Title: Phosphatidylinositol species in mouse NIH-3T3 fibroblasts after 24 h of valinomycin

Mouse NIH-3T3 fibroblasts were exposed to the potassium ionophore valinomycin, which collapses the mitochondrial membrane potential and triggers cell death, or to DMSO vehicle for 24 hours. Phosphatidylinositol (PI) molecular species were then measured by targeted LC-MS/MS. Stearoyl-CoA desaturase 1 (SCD1) makes the monounsaturated fatty acids palmitoleate (16:1) and oleate (18:1), and the study proposes that PI(18:1/18:1) restrains stress signalling. Detached cells were discarded before harvest, so the profiles describe the cells still attached to the dish.

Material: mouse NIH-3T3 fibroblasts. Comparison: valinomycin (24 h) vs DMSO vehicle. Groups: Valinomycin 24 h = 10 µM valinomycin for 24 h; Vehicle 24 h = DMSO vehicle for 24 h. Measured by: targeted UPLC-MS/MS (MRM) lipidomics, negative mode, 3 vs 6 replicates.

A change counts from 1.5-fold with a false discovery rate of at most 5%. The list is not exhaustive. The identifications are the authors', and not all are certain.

Of 12 compounds tested, 5 were higher and 3 lower in “Valinomycin 24 h” than in “Vehicle 24 h”.

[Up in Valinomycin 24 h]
{"compound": "PI 16:0_18:1", "factor": "6.3-fold"}
{"compound": "PI 18:0_22:6", "factor": "6.3-fold"}
{"compound": "PI 18:0_22:5", "factor": "4.7-fold"}
{"compound": "PI 16:0_20:3", "factor": "3.2-fold"}
{"compound": "PI 18:0_20:3", "factor": "2.5-fold"}

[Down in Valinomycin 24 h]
{"metabolite": "PI 18:1_20:4", "factor": "3.6-fold"}
{"metabolite": "PI 18:1_20:5", "factor": "3.2-fold"}
{"metabolite": "PI 18:0_20:4", "factor": "2.2-fold"}

PI species that pair stearate (18:0) with docosahexaenoate (22:6), docosapentaenoate (22:5) or eicosatrienoate (20:3) rise, while species that pair oleate with arachidonate (20:4) or eicosapentaenoate (20:5) fall, as does PI 18:0_20:4. PI 16:0_18:1 rises strongly rather than falling, so this is not a uniform loss of monounsaturated species. The values are shares of total PI, not absolute amounts.